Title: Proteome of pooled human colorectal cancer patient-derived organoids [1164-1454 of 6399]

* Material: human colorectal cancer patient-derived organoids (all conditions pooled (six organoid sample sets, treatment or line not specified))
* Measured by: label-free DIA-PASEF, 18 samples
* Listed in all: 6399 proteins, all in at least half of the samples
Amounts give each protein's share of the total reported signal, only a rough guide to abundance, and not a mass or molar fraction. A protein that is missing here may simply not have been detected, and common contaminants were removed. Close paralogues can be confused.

* NDUFS5 NADH dehydrogenase [ubiquinone] iron-sulfur protein 5 [O43920]; 150 ppm
* LYPLA2 Acyl-protein thioesterase 2 [O95372]; 150 ppm
* CAPN2 Calpain-2 catalytic subunit [P17655]; 150 ppm
* BPNT1 3'(2'),5'-bisphosphate nucleotidase 1 [O95861]; 150 ppm
* MCU Calcium uniporter protein, mitochondrial [Q8NE86]; 150 ppm
* SUMO1 Small ubiquitin-related modifier 1 [P63165]; 150 ppm
* COQ9 Ubiquinone biosynthesis protein COQ9, mitochondrial [O75208]; 150 ppm
* GNB1 Guanine nucleotide-binding protein G(I)/G(S)/G(T) subunit beta-1 [P62873]; 150 ppm
* ABHD11 sn-1-specific diacylglycerol lipase ABHD11 [Q8NFV4]; 150 ppm
* QDPR Dihydropteridine reductase [P09417]; 150 ppm
* SRM Spermidine synthase [P19623]; 150 ppm
* IGF2BP3 Insulin-like growth factor 2 mRNA-binding protein 3 [O00425]; 150 ppm, seen in 17 of 18
* UBAP2L Ubiquitin-associated protein 2-like [Q14157]; 150 ppm
* MRPL48 Large ribosomal subunit protein mL48 [Q96GC5]; 150 ppm
* AP2M1 AP-2 complex subunit mu [Q96CW1]; 150 ppm
* PARD6B Partitioning defective 6 homolog beta [Q9BYG5]; 150 ppm
* BLVRA Biliverdin reductase A [P53004]; 150 ppm
* CLU Clusterin [P10909]; 150 ppm, seen in 16 of 18
* ARHGAP1 Rho GTPase-activating protein 1 [Q07960]; 150 ppm
* PAK1 Serine/threonine-protein kinase PAK 1 [Q13153]; 150 ppm
* FSCN1 Fascin [Q16658]; 150 ppm
* ATOX1 Copper transport protein ATOX1 [O00244]; 150 ppm
* DYNLT1 Dynein light chain Tctex-type 1 [P63172]; 150 ppm
* ITPR3 Inositol 1,4,5-trisphosphate-gated calcium channel ITPR3 [Q14573]; 150 ppm
* TWF1 Twinfilin-1 [Q12792]; 150 ppm
* ATP5MJ ATP synthase F(0) complex subunit j, mitochondrial [P56378]; 150 ppm
* RPS25 Small ribosomal subunit protein eS25 [P62851]; 150 ppm
* COX5A Cytochrome c oxidase subunit 5A, mitochondrial [P20674]; 150 ppm
* ARPC4 Actin-related protein 2/3 complex subunit 4 [P59998]; 150 ppm
* MTHFD2 Bifunctional methylenetetrahydrofolate dehydrogenase/cyclohydrolase, mitochondrial [P13995]; 150 ppm
* RAD23B UV excision repair protein RAD23 homolog B [P54727]; 150 ppm
* MT-ATP8 ATP synthase F(0) complex subunit 8 [P03928]; 150 ppm
* CASP6 Caspase-6 [P55212]; 150 ppm
* TPM1 Tropomyosin alpha-1 chain [P09493]; 150 ppm
* AK3 GTP:AMP phosphotransferase AK3, mitochondrial [Q9UIJ7]; 150 ppm
* PAPSS1 Bifunctional 3'-phosphoadenosine 5'-phosphosulfate synthase 1 [O43252]; 150 ppm
* METAP1 Methionine aminopeptidase 1 [P53582]; 150 ppm
* NUP62 Nuclear pore glycoprotein p62 [P37198]; 150 ppm
* XPNPEP1 Xaa-Pro aminopeptidase 1 [Q9NQW7]; 150 ppm
* FXR1 RNA-binding protein FXR1 [P51114]; 150 ppm
* ETHE1 Persulfide dioxygenase ETHE1, mitochondrial [O95571]; 150 ppm
* MESD LRP chaperone MESD [Q14696]; 150 ppm
* CD59 CD59 glycoprotein [P13987]; 150 ppm
* EEF1E1 Eukaryotic translation elongation factor 1 epsilon-1 [O43324]; 150 ppm
* HIBCH 3-hydroxyisobutyryl-CoA hydrolase, mitochondrial [Q6NVY1]; 150 ppm
* USP39 Ubiquitin carboxyl-terminal hydrolase 39 [Q53GS9]; 150 ppm
* LSM2 U6 snRNA-associated Sm-like protein LSm2 [Q9Y333]; 150 ppm
* GTPBP4 GTP-binding protein 4 [Q9BZE4]; 150 ppm
* SGPL1 Sphingosine-1-phosphate lyase 1 [O95470]; 150 ppm
* LONP1 Lon protease homolog, mitochondrial [P36776]; 150 ppm
* NAPRT Nicotinate phosphoribosyltransferase [Q6XQN6]; 150 ppm
* MYBBP1A Myb-binding protein 1A [Q9BQG0]; 150 ppm
* TSNAX Translin-associated protein X [Q99598]; 150 ppm
* SPARC SPARC [P09486]; 150 ppm
* MYO1E Unconventional myosin-Ie [Q12965]; 150 ppm
* SEPTIN9 Septin-9 [Q9UHD8]; 150 ppm
* RAB8B Ras-related protein Rab-8B [Q92930]; 150 ppm
* ENAH Protein enabled homolog [Q8N8S7]; 150 ppm
* FAH Fumarylacetoacetase [P16930]; 150 ppm
* PPP1R7 Protein phosphatase 1 regulatory subunit 7 [Q15435]; 150 ppm
* TIPRL TIP41-like protein [O75663]; 150 ppm
* NHLRC2 NHL repeat-containing protein 2 [Q8NBF2]; 150 ppm
* CKMT1A Creatine kinase U-type, mitochondrial [P12532]; 150 ppm
* SPCS2 Signal peptidase complex subunit 2 [Q15005]; 150 ppm
* NT5C2 Cytosolic purine 5'-nucleotidase [P49902]; 150 ppm
* CHAMP1 Chromosome alignment-maintaining phosphoprotein 1 [Q96JM3]; 150 ppm
* RPS6 Small ribosomal subunit protein eS6 [P62753]; 150 ppm
* PGAM5 Serine/threonine-protein phosphatase PGAM5, mitochondrial [Q96HS1]; 150 ppm
* EIF2AK2 Interferon-induced, double-stranded RNA-activated protein kinase [P19525]; 140 ppm
* XPO5 Exportin-5 [Q9HAV4]; 140 ppm
* S100A6 Protein S100-A6 [P06703]; 140 ppm
* POFUT1 GDP-fucose protein O-fucosyltransferase 1 [Q9H488]; 140 ppm
* ELOB Elongin-B [Q15370]; 140 ppm
* GTF2I General transcription factor II-I [P78347]; 140 ppm
* PPP2R2A Serine/threonine-protein phosphatase 2A 55 kDa regulatory subunit B alpha isoform [P63151]; 140 ppm
* AK1 Adenylate kinase isoenzyme 1 [P00568]; 140 ppm
* NIT2 Omega-amidase NIT2 [Q9NQR4]; 140 ppm
* ASB9 Ankyrin repeat and SOCS box protein 9 [Q96DX5]; 140 ppm
* KTN1 Kinectin [Q86UP2]; 140 ppm
* TPR Nucleoprotein TPR [P12270]; 140 ppm
* PPP6R3 Serine/threonine-protein phosphatase 6 regulatory subunit 3 [Q5H9R7]; 140 ppm
* VASP Vasodilator-stimulated phosphoprotein [P50552]; 140 ppm
* EPB41L2 Band 4.1-like protein 2 [O43491]; 140 ppm
* SYAP1 Synapse-associated protein 1 [Q96A49]; 140 ppm
* COTL1 Coactosin-like protein [Q14019]; 140 ppm
* COL4A2 Collagen alpha-2(IV) chain [P08572]; 140 ppm
* CZIB CXXC motif containing zinc binding protein [Q9NWV4]; 140 ppm
* POLR1D DNA-directed RNA polymerases I and III subunit RPAC2 [P0DPB6]; 140 ppm
* MYO1C Unconventional myosin-Ic [O00159]; 140 ppm
* TARDBP TAR DNA-binding protein 43 [Q13148]; 140 ppm
* CLPTM1 Putative lipid scramblase CLPTM1 [O96005]; 140 ppm
* NIF3L1 NIF3-like protein 1 [Q9GZT8]; 140 ppm
* ERMP1 Endoplasmic reticulum metallopeptidase 1 [Q7Z2K6]; 140 ppm
* ACAD9 Complex I assembly factor ACAD9, mitochondrial [Q9H845]; 140 ppm
* UGT8 2-hydroxyacylsphingosine 1-beta-galactosyltransferase [Q16880]; 140 ppm
* GINS3 DNA replication complex GINS protein PSF3 [Q9BRX5]; 140 ppm
* ACADSB Short/branched chain specific acyl-CoA dehydrogenase, mitochondrial [P45954]; 140 ppm
* LAD1 Ladinin-1 [O00515]; 140 ppm
* KIF13B Kinesin-like protein KIF13B [Q9NQT8]; 140 ppm
* DPY19L1 Protein C-mannosyl-transferase DPY19L1 [Q2PZI1]; 140 ppm
* DAG1 Dystroglycan 1 [Q14118]; 140 ppm
* CPT1A Carnitine O-palmitoyltransferase 1, liver isoform [P50416]; 140 ppm
* INPP1 Inositol polyphosphate 1-phosphatase [P49441]; 140 ppm
* USO1 General vesicular transport factor p115 [O60763]; 140 ppm
* CHCHD3 MICOS complex subunit MIC19 [Q9NX63]; 140 ppm
* FLII Protein flightless-1 homolog [Q13045]; 140 ppm
* SPR Sepiapterin reductase [P35270]; 140 ppm
* PCK2 Phosphoenolpyruvate carboxykinase [GTP], mitochondrial [Q16822]; 140 ppm
* SEPTIN11 Septin-11 [Q9NVA2]; 140 ppm
* TRIP10 Cdc42-interacting protein 4 [Q15642]; 140 ppm
* NDRG3 Protein NDRG3 [Q9UGV2]; 140 ppm
* SUCLA2 Succinate--CoA ligase [ADP-forming] subunit beta, mitochondrial [Q9P2R7]; 140 ppm
* MED30 Mediator of RNA polymerase II transcription subunit 30 [Q96HR3]; 140 ppm
* BTF3L4 Transcription factor BTF3 homolog 4 [Q96K17]; 140 ppm
* MRPL44 Large ribosomal subunit protein mL44 [Q9H9J2]; 140 ppm
* DYNLT3 Dynein light chain Tctex-type 3 [P51808]; 140 ppm
* VPS4B Vacuolar protein sorting-associated protein 4B [O75351]; 140 ppm
* HSPBP1 Hsp70-binding protein 1 [Q9NZL4]; 140 ppm
* EPB41L1 Band 4.1-like protein 1 [Q9H4G0]; 140 ppm
* TM9SF4 Transmembrane 9 superfamily member 4 [Q92544]; 140 ppm
* PMPCB Mitochondrial-processing peptidase subunit beta [O75439]; 140 ppm
* CTPS1 CTP synthase 1 [P17812]; 140 ppm
* PCK1 Phosphoenolpyruvate carboxykinase, cytosolic [GTP] [P35558]; 140 ppm
* RPE Ribulose-phosphate 3-epimerase [Q96AT9]; 140 ppm
* BCCIP BRCA2 and CDKN1A-interacting protein [Q9P287]; 140 ppm
* CARS1 Cysteine--tRNA ligase, cytoplasmic [P49589]; 140 ppm
* CDC5L Cell division cycle 5-like protein [Q99459]; 140 ppm
* PUS1 Pseudouridylate synthase 1 homolog [Q9Y606]; 140 ppm
* NUP54 Nucleoporin p54 [Q7Z3B4]; 140 ppm
* TGFBI Transforming growth factor-beta-induced protein ig-h3 [Q15582]; 140 ppm
* MFGE8 Lactadherin [Q08431]; 140 ppm
* MRPS23 Small ribosomal subunit protein mS23 [Q9Y3D9]; 140 ppm
* BMS1 Ribosome biogenesis protein BMS1 homolog [Q14692]; 140 ppm
* SMARCA4 SWI/SNF-related matrix-associated actin-dependent regulator of chromatin subfamily A member 4 [P51532]; 140 ppm
* EHD1 EH domain-containing protein 1 [Q9H4M9]; 140 ppm
* HEBP1 Heme-binding protein 1 [Q9NRV9]; 140 ppm
* NOLC1 Nucleolar and coiled-body phosphoprotein 1 [Q14978]; 140 ppm
* ARHGEF16 Rho guanine nucleotide exchange factor 16 [Q5VV41]; 140 ppm
* AGRN Agrin [O00468]; 140 ppm
* HPCAL1 Hippocalcin-like protein 1 [P37235]; 140 ppm
* BAIAP2L1 BAR/IMD domain-containing adapter protein 2-like 1 [Q9UHR4]; 140 ppm
* EIF4B Eukaryotic translation initiation factor 4B [P23588]; 140 ppm
* TRMT112 Multifunctional methyltransferase subunit TRM112-like protein [Q9UI30]; 140 ppm
* MYO18A Unconventional myosin-XVIIIa [Q92614]; 140 ppm
* RANBP2 E3 SUMO-protein ligase RanBP2 [P49792]; 130 ppm
* YARS2 Tyrosine--tRNA ligase, mitochondrial [Q9Y2Z4]; 130 ppm
* PGM1 Phosphoglucomutase-1 [P36871]; 130 ppm
* MAVS Mitochondrial antiviral-signaling protein [Q7Z434]; 130 ppm
* WDR43 WD repeat-containing protein 43 [Q15061]; 130 ppm
* ASAH1 Acid ceramidase [Q13510]; 130 ppm
* SLC7A5 Large neutral amino acids transporter small subunit 1 [Q01650]; 130 ppm
* NAA50 N-alpha-acetyltransferase 50 [Q9GZZ1]; 130 ppm
* EIF3D Eukaryotic translation initiation factor 3 subunit D [O15371]; 130 ppm
* NOC2L Nucleolar complex protein 2 homolog [Q9Y3T9]; 130 ppm
* POLR1E DNA-directed RNA polymerase I subunit RPA49 [Q9GZS1]; 130 ppm
* LLGL2 LLGL scribble cell polarity complex component 2 [Q6P1M3]; 130 ppm
* IGF2R Cation-independent mannose-6-phosphate receptor [P11717]; 130 ppm
* UCHL3 Ubiquitin carboxyl-terminal hydrolase isozyme L3 [P15374]; 130 ppm
* DTYMK Thymidylate kinase [P23919]; 130 ppm
* SEC31A Protein transport protein Sec31A [O94979]; 130 ppm
* SFXN1 Sideroflexin-1 [Q9H9B4]; 130 ppm
* PPP3R1 Calcineurin subunit B type 1 [P63098]; 130 ppm
* LRRC47 Leucine-rich repeat-containing protein 47 [Q8N1G4]; 130 ppm
* NAP1L4 Nucleosome assembly protein 1-like 4 [Q99733]; 130 ppm
* SAE1 SUMO-activating enzyme subunit 1 [Q9UBE0]; 130 ppm
* MRPL17 Large ribosomal subunit protein bL17m [Q9NRX2]; 130 ppm
* DNAJC10 DnaJ homolog subfamily C member 10 [Q8IXB1]; 130 ppm
* ACTR1B Beta-centractin [P42025]; 130 ppm
* SUMO3 Small ubiquitin-related modifier 3 [P55854]; 130 ppm
* CYB5R1 NADH-cytochrome b5 reductase 1 [Q9UHQ9]; 130 ppm
* ANP32E Acidic leucine-rich nuclear phosphoprotein 32 family member E [Q9BTT0]; 130 ppm
* EED Polycomb protein EED [O75530]; 130 ppm
* PDCD5 Programmed cell death protein 5 [O14737]; 130 ppm
* ORC2 Origin recognition complex subunit 2 [Q13416]; 130 ppm
* CYRIB CYFIP-related Rac1 interactor B [Q9NUQ9]; 130 ppm
* COPS5 COP9 signalosome complex subunit 5 [Q92905]; 130 ppm
* P4HA1 Prolyl 4-hydroxylase subunit alpha-1 [P13674]; 130 ppm
* NDUFV2 NADH dehydrogenase [ubiquinone] flavoprotein 2, mitochondrial [P19404]; 130 ppm
* NDUFS3 NADH dehydrogenase [ubiquinone] iron-sulfur protein 3, mitochondrial [O75489]; 130 ppm
* RNASET2 Ribonuclease T2 [O00584]; 130 ppm
* MRPL40 Large ribosomal subunit protein mL40 [Q9NQ50]; 130 ppm
* ACSL1 Long-chain-fatty-acid--CoA ligase 1 [P33121]; 130 ppm
* HM13 Signal peptide peptidase [Q8TCT9]; 130 ppm
* NSF Vesicle-fusing ATPase [P46459]; 130 ppm
* CTPS2 CTP synthase 2 [Q9NRF8]; 130 ppm
* VPS13C Intermembrane lipid transfer protein VPS13C [Q709C8]; 130 ppm
* PTGR2 Prostaglandin reductase 2 [Q8N8N7]; 130 ppm
* DYNC1LI2 Cytoplasmic dynein 1 light intermediate chain 2 [O43237]; 130 ppm
* RAP2B Ras-related protein Rap-2b [P61225]; 130 ppm
* UBQLN1 Ubiquilin-1 [Q9UMX0]; 130 ppm
* CC2D1A Coiled-coil and C2 domain-containing protein 1A [Q6P1N0]; 130 ppm
* USP5 Ubiquitin carboxyl-terminal hydrolase 5 [P45974]; 130 ppm
* PFAS Phosphoribosylformylglycinamidine synthase [O15067]; 130 ppm
* ISOC1 Isochorismatase domain-containing protein 1 [Q96CN7]; 130 ppm
* GLYR1 Cytokine-like nuclear factor N-PAC [Q49A26]; 130 ppm
* SLTM SAFB-like transcription modulator [Q9NWH9]; 130 ppm
* MCCC2 Methylcrotonoyl-CoA carboxylase beta chain, mitochondrial [Q9HCC0]; 130 ppm
* NENF Neudesin [Q9UMX5]; 130 ppm
* PTGES2 Prostaglandin E synthase 2 [Q9H7Z7]; 130 ppm
* PALD1 Paladin [Q9ULE6]; 130 ppm
* STK4 Serine/threonine-protein kinase 4 [Q13043]; 130 ppm
* NDUFB1 NADH dehydrogenase [ubiquinone] 1 beta subcomplex subunit 1 [O75438]; 130 ppm
* ENY2 Transcription and mRNA export factor ENY2 [Q9NPA8]; 130 ppm
* KGD4 Alpha-ketoglutarate dehydrogenase component 4 [P82909]; 130 ppm
* PSMC2 26S proteasome regulatory subunit 7 [P35998]; 130 ppm
* NDUFS4 NADH dehydrogenase [ubiquinone] iron-sulfur protein 4, mitochondrial [O43181]; 130 ppm
* RPL34 Large ribosomal subunit protein eL34 [P49207]; 130 ppm
* ADAP1 Arf-GAP with dual PH domain-containing protein 1 [O75689]; 130 ppm
* MRPS27 Small ribosomal subunit protein mS27 [Q92552]; 130 ppm
* COA3 Cytochrome c oxidase assembly factor 3 homolog, mitochondrial [Q9Y2R0]; 130 ppm
* CBX3 Chromobox protein homolog 3 [Q13185]; 130 ppm
* CD2AP CD2-associated protein [Q9Y5K6]; 130 ppm
* ACYP1 Acylphosphatase-1 [P07311]; 130 ppm
* AKAP8L A-kinase anchor protein 8-like [Q9ULX6]; 130 ppm
* ACADM Medium-chain specific acyl-CoA dehydrogenase, mitochondrial [P11310]; 130 ppm
* ACSS2 Acetyl-coenzyme A synthetase, cytoplasmic [Q9NR19]; 130 ppm
* MEMO1 Protein MEMO1 [Q9Y316]; 130 ppm
* RAB35 Ras-related protein Rab-35 [Q15286]; 130 ppm
* TOP2B DNA topoisomerase 2-beta [Q02880]; 130 ppm
* COPE Coatomer subunit epsilon [O14579]; 130 ppm
* PSMA4 Proteasome subunit alpha type-4 [P25789]; 130 ppm
* NAXE NAD(P)H-hydrate epimerase [Q8NCW5]; 130 ppm
* CEBPZ CCAAT/enhancer-binding protein zeta [Q03701]; 130 ppm
* PRKAG1 5'-AMP-activated protein kinase subunit gamma-1 [P54619]; 130 ppm
* VPS26A Vacuolar protein sorting-associated protein 26A [O75436]; 130 ppm
* HP1BP3 Heterochromatin protein 1-binding protein 3 [Q5SSJ5]; 130 ppm
* PDS5B Sister chromatid cohesion protein PDS5 homolog B [Q9NTI5]; 130 ppm
* PYM1 Partner of Y14 and mago [Q9BRP8]; 130 ppm
* SRPRA Signal recognition particle receptor subunit alpha [P08240]; 130 ppm
* LARP1 La-related protein 1 [Q6PKG0]; 130 ppm
* HDHD2 Haloacid dehalogenase-like hydrolase domain-containing protein 2 [Q9H0R4]; 130 ppm
* RAB6A Ras-related protein Rab-6A [P20340]; 130 ppm
* ME2 NAD-dependent malic enzyme, mitochondrial [P23368]; 130 ppm
* COPB2 Coatomer subunit beta' [P35606]; 130 ppm
* EML2 Echinoderm microtubule-associated protein-like 2 [O95834]; 130 ppm
* SAFB Scaffold attachment factor B1 [Q15424]; 130 ppm
* CAB39L Calcium-binding protein 39-like [Q9H9S4]; 130 ppm
* RPL13A Large ribosomal subunit protein uL13 [P40429]; 120 ppm
* NUDT19 Acyl-coenzyme A diphosphatase NUDT19 [A8MXV4]; 120 ppm
* TES Testin [Q9UGI8]; 120 ppm
* ADSS2 Adenylosuccinate synthetase isozyme 2 [P30520]; 120 ppm
* DNAJC7 DnaJ homolog subfamily C member 7 [Q99615]; 120 ppm
* MUC13 Mucin-13 [Q9H3R2]; 120 ppm
* PYCR2 Pyrroline-5-carboxylate reductase 2 [Q96C36]; 120 ppm
* JMJD7 Bifunctional peptidase and (3S)-lysyl hydroxylase JMJD7 [P0C870]; 120 ppm
* ARL8A ADP-ribosylation factor-like protein 8A [Q96BM9]; 120 ppm
* TUBGCP3 Gamma-tubulin complex component 3 [Q96CW5]; 120 ppm
* PCCB Propionyl-CoA carboxylase beta chain, mitochondrial [P05166]; 120 ppm
* MRPS31 Small ribosomal subunit protein mS31 [Q92665]; 120 ppm
* ACTR1A Alpha-centractin [P61163]; 120 ppm
* PGM3 Phosphoacetylglucosamine mutase [O95394]; 120 ppm
* SNX4 Sorting nexin-4 [O95219]; 120 ppm
* UBXN7 UBX domain-containing protein 7 [O94888]; 120 ppm
* THOC2 THO complex subunit 2 [Q8NI27]; 120 ppm
* PGRMC2 Membrane-associated progesterone receptor component 2 [O15173]; 120 ppm
* CNOT1 CCR4-NOT transcription complex subunit 1 [A5YKK6]; 120 ppm
* ADD3 Gamma-adducin [Q9UEY8]; 120 ppm
* SEC63 Translocation protein SEC63 homolog [Q9UGP8]; 120 ppm
* EMG1 Ribosomal RNA small subunit methyltransferase NEP1 [Q92979]; 120 ppm
* THOC6 THO complex subunit 6 [Q86W42]; 120 ppm
* COPS4 COP9 signalosome complex subunit 4 [Q9BT78]; 120 ppm
* DPP3 Dipeptidyl peptidase 3 [Q9NY33]; 120 ppm
* NT5DC1 5'-nucleotidase domain-containing protein 1 [Q5TFE4]; 120 ppm
* TBXAS1 Thromboxane-A synthase [P24557]; 120 ppm
* MAP2K2 Dual specificity mitogen-activated protein kinase kinase 2 [P36507]; 120 ppm
* ARHGEF1 Rho guanine nucleotide exchange factor 1 [Q92888]; 120 ppm
* DHPS Deoxyhypusine synthase [P49366]; 120 ppm, seen in 15 of 18
* TRIM16 Tripartite motif-containing protein 16 [O95361]; 120 ppm
* SF1 Splicing factor 1 [Q15637]; 120 ppm
* AFDN Afadin [P55196]; 120 ppm
* PSMG1 Proteasome assembly chaperone 1 [O95456]; 120 ppm
* ERLIN1 Erlin-1 [O75477]; 120 ppm
* NOP56 Nucleolar protein 56 [O00567]; 120 ppm
* FHL2 Four and a half LIM domains protein 2 [Q14192]; 120 ppm
* VILL Villin-like protein [O15195]; 120 ppm
* RPL27A Large ribosomal subunit protein uL15 [P46776]; 120 ppm
* SPTLC1 Serine palmitoyltransferase 1 [O15269]; 120 ppm
* PPP1R14B Protein phosphatase 1 regulatory subunit 14B [Q96C90]; 120 ppm
* ARMC1 Armadillo repeat-containing protein 1 [Q9NVT9]; 120 ppm
* MBOAT7 Membrane-bound acylglycerophosphatidylinositol O-acyltransferase MBOAT7 [Q96N66]; 120 ppm
* ENSA Alpha-endosulfine [O43768]; 120 ppm
* GNAS Guanine nucleotide-binding protein G(s) subunit alpha isoforms XLas [Q5JWF2]; 120 ppm
* USP9X Ubiquitin carboxyl-terminal hydrolase 9X [Q93008]; 120 ppm
* NUDCD1 NudC domain-containing protein 1 [Q96RS6]; 120 ppm
* ABI1 Abl interactor 1 [Q8IZP0]; 120 ppm
* SLC25A13 Electrogenic aspartate/glutamate antiporter SLC25A13, mitochondrial [Q9UJS0]; 120 ppm
* SUGT1 Protein SGT1 homolog [Q9Y2Z0]; 120 ppm
* COPS3 COP9 signalosome complex subunit 3 [Q9UNS2]; 120 ppm
* AKR1B1 Aldo-keto reductase family 1 member B1 [P15121]; 120 ppm, seen in 9 of 18
* RAC1 Ras-related C3 botulinum toxin substrate 1 [P63000]; 120 ppm
* MPC2 Mitochondrial pyruvate carrier 2 [O95563]; 120 ppm